Title: Metabolites of untreated Plasmodium falciparum 3D7-infected human red blood cells

Human red blood cells infected with the 3D7 strain of the malaria parasite Plasmodium falciparum were purified, left untreated and extracted in methanol. Polar metabolites were measured by reversed-phase LC-MS in negative ion mode. The extract mixes host red-cell and parasite metabolites.

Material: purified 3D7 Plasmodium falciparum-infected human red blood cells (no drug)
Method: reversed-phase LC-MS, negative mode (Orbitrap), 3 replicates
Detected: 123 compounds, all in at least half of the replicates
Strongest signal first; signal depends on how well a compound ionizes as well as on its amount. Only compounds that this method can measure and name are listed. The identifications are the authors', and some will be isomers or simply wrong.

Lactic acid
Glutamic acid
dGTP or ATP
Malic acid
2,3-Bisphosphoglyceric acid
Glutathione
Glutathione disulfide
UTP
NAD+
Aspartic acid
Leucine
Succinic acid or Methylmalonic acid
Glycerol 3-phosphate
N-Carbamoylaspartic acid
3-Phosphoglyceric acid
Isoleucine
Cytidine
Phenylalanine
Glutamine
Hexose
Pro-Asp
GTP
CTP
CDP-ethanolamine
dGDP or ADP
UDP-glucose
Hexose phosphate
2-Oxoglutaric acid
Tyrosine
Hypoxanthine
Valine
6-Phosphogluconic acid
UDP-N-acetylglucosamine
Maleic acid
Proline
NADP+
4-Phosphopantothenic acid
GABA
dTTP
UMP
Citric acid or Isocitric acid
Ribose 5-phosphate
Phosphoenolpyruvic acid
Methionine
Tryptophan
Asparagine
Pipecolic acid
Gluconic acid
dATP
Fructose 6-phosphate
dCTP
Phosphoserine
GMP
Ribose phosphate
S-Adenosylhomocysteine
PRPP
Gluconolactone
UDP
Threonine or Homoserine
Pro-Glu
Sedoheptulose 1-phosphate or Sedoheptulose 7-phosphate
Hydroxyproline or Aminolevulinic acid
Asp-Leu-His
NADPH
N-Acetylalanine
Pyrophosphate
Asp-Leu-Ser
Glyceraldehyde 3-phosphate
Fumaric acid
Dihydroorotic acid
Pro-Glu-Glu
CMP
Lysine
Val-Asp
Sedoheptulose 1,7-bisphosphate
GDP
UDP-glucuronic acid
Pro-Val-Asn-Phe
Ser-Asp
N-Acetylglutamic acid
Thiamine pyrophosphate
His-Val-Asp-Asp
Ribose
Acetyl-CoA
Guanine
Folic acid
Ribulose 5-phosphate
Thiamine
Octulose phosphate
4-Pyridoxic acid
CDP
Nicotinic acid
Octulose bisphosphate
FAD
dTDP
XMP
Decanoyl-CoA
CDP-choline
dCMP
ADP-glucose
N-Acetylornithine
N-Acetylglucosamine 1-phosphate or N-Acetylglucosamine 6-phosphate
Pro-Glu-Glu-Lys
Acetyllysine
NADH
Val-Asp-Pro-Val-Asn-Phe
N-Acetylglutamine
Succinyl-CoA or Methylmalonyl-CoA
CoA
Argininosuccinic acid
dCDP
cAMP
Xanthosine
Myristoyl-CoA
IDP
dAMP
dTMP
Xanthurenic acid
Leu-Asp
Cystine
FMN
4-Phosphopantetheine
dUTP

Lactate, glutamate, ATP (or dGTP), malate and 2,3-bisphosphoglycerate lead the list, as expected for glycolysing red cells and parasites. Several short peptides, such as Val-Asp-Pro-Val-Asn-Phe, match globin sequences and probably come from the parasite's digestion of host hemoglobin.